== Ripk1, Receptor-interacting serine/threonine-protein kinase 1, Rattus norvegicus ==

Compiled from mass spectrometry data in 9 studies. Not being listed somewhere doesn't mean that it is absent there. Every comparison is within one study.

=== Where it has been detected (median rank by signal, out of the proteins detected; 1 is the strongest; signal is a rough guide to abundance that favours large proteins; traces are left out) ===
* NR8383 cells: no. 2600 of 6000 (1 study)
* INS-1E cells: no. 4000 of 10000 (1 study)
* cultured neuronal cells: no. 3400 of 6300 (1 study)
* kidney: no. 4200 of 7600 (2 studies, 3300 to 5100)
* neurointermediate lobe of pituitary: no. 4400 of 7000 (1 study)

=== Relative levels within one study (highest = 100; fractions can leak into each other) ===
* fractions of INS-1E cells: cytoplasm 100, whole 43, nucleus 8, membranes 6

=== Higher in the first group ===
* hippocampus of 8.5-month-old male rats | NHE6 knockout vs wild type | 1.9× (n=7)
* neonatal rat ventricular myocytes in culture | Tbx18 transduction vs GFP transduction | 2.1× (n=5)

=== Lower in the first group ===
* angiotumoroids of primary rat breast tumor cells co-cultured with adipose-derived microvascular fragments in low-attachment culture vs spheroids of rat adipose-derived microvascular fragments grown in low-attachment culture | angiotumoroid (tumor cells plus microvascular fragments) vs microvascular fragment spheroid | 1.8× (n=4)

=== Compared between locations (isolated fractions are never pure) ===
* Rattus norvegicus INS-1E cells | cytoplasm vs total lysate | 1.8× higher (n=3)
* Rattus norvegicus INS-1E cells | membrane fraction vs total lysate | 8.3× lower (n=3)
* Rattus norvegicus INS-1E cells | nucleus vs total lysate | 5.3× lower (n=3)